Title: Amine oxidase [flavin-containing] B (MAOB) in Bos taurus

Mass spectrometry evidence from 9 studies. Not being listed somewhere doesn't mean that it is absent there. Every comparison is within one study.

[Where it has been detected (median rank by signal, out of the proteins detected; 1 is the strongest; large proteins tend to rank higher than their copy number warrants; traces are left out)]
* kidney; rank 47 of 5200 (1 study)
* liver; rank 88 of 720 (1 study)
* arcuate nucleus; rank 280 of 4300 (1 study)
* cerebral cortex; rank 500 of 1200 (1 study)
* corpus luteum; rank 1100 of 1700 (1 study)
* anterior pituitary; rank 1700 of 3800 (1 study)

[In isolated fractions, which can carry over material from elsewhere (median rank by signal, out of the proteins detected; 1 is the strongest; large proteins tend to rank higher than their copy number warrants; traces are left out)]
* liver, membranes; rank 20 of 1000 (1 study)
* heart, mitochondria; rank 380 of 3500 (1 study)
* oviduct, decellularized extracellular matrix; rank 350 of 2500 (1 study)

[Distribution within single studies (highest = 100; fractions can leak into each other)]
* oviduct decellularized extracellular matrix 100, ovarian cortex decellularized extracellular matrix 40, ovarian medulla decellularized extracellular matrix 39, endometrium decellularized extracellular matrix 29

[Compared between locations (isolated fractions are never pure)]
* Bos taurus decellularized extracellular matrix | endometrium vs oviduct | 3.1× lower (n=10)